**Syn2 – Synapsin-2, Rattus norvegicus**

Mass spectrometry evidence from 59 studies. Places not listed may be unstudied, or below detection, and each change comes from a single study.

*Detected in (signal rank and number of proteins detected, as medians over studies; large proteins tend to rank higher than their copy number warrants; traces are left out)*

medial amygdala — no. 27 of 4500 (1 study)
nucleus accumbens — no. 52 of 5900 (2 studies, 34 to 69)
neurointermediate lobe of pituitary — no. 75 of 7400 (2 studies, 66 to 84)
cerebellum molecular layer — no. 64 of 5100 (1 study)
hippocampus — no. 60 of 4000 (11 studies, middle half 50 to 70)
lateral septum — no. 59 of 3800 (1 study)
neocortex — no. 65 of 3300 (1 study)
frontal cortex — no. 110 of 5800 (2 studies, 27 to 190)
brain — no. 78 of 3000 (8 studies, middle half 52 to 150)
visual cortex — no. 72 of 1900 (1 study)
medial prefrontal cortex — no. 120 of 4500 (1 study)
cerebellar white matter — no. 160 of 4900 (1 study)
cerebral cortex — no. 150 of 3900 (1 study)
spinal dorsal horn — no. 150 of 1700 (1 study)
spinal cord — no. 280 of 5500 (4 studies, 150 to 420)
cultured neuronal cells — no. 440 of 6300 (1 study)
PC12 cells — no. 720 of 3600 (3 studies, 380 to 1400)
cortical neurons — no. 780 of 3300 (2 studies, 650 to 920)
cochlea — no. 1100 of 2000 (1 study)
left atrium — no. 1900 of 5600 (1 study)
right atrium — no. 2100 of 5700 (1 study)
kidney — no. 1500 of 2700 (1 study)
testis — no. 1500 of 2900 (2 studies, 1200 to 1800)
trigeminal ganglion — no. 2400 of 4800 (1 study)
right ventricle — no. 2600 of 5300 (1 study)
spleen — no. 1800 of 2600 (1 study)
heart — no. 2400 of 4500 (4 studies, 1400 to 4300)
left ventricle — no. 3000 of 5400 (1 study)
INS-1E cells — no. 4800 of 10000 (1 study)

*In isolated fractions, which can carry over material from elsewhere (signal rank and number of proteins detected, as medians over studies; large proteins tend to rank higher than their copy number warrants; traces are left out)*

hippocampus, synaptosomes — no. 26 of 2100 (1 study)
prefrontal cortex, synaptosomes — no. 34 of 1800 (1 study)
brain, synaptic vesicles — no. 52 of 2300 (2 studies, 50 to 55)
cultured neurons, membranes — no. 67 of 2300 (1 study)
striatum, membranes — no. 87 of 2400 (1 study)
hippocampus, synaptoneurosomes — no. 120 of 3800 (1 study)
frontal cortex, synaptosomes — no. 190 of 6700 (1 study)
prefrontal cortex, non-synaptic mitochondria — no. 100 of 960 (1 study)
prefrontal cortex, synaptosol — no. 110 of 850 (1 study)
forebrain, postsynaptic density lattice — no. 74 of 360 (1 study)
prefrontal cortex, cytosol — no. 160 of 1200 (2 studies)
PC12 cells, culture medium — no. 270 of 1200 (1 study)

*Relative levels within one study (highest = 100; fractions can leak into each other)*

brain 100, testis 4, skeletal muscle 4, heart 2, down to spleen 2

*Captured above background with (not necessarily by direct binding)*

GST-14-3-3 epsilon pull-downs from cortical neuron lysate of embryonic rats; wild-type 14-3-3 pull-down vs K49E mutant 14-3-3 pull-down, both with vehicle: quantified only in WT vehicle (n=3)

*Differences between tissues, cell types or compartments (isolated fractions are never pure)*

Rattus norvegicus brain; synaptic vesicle fraction vs synaptosome fraction: 2x higher (n=3)
Rattus norvegicus; brain vs liver: quantified only in brain (n=3)
Rattus norvegicus INS-1E cells; membrane fraction vs total lysate: 2.4x lower (n=3)
heart tissue of rats; left atrium vs left ventricle: 2.9x higher (n=3)
Rattus norvegicus; liver vs brain: 64x lower (n=8, technical repeats)
Rattus norvegicus; skeletal muscle vs liver, both fresh frozen: 3.8x higher (n=4)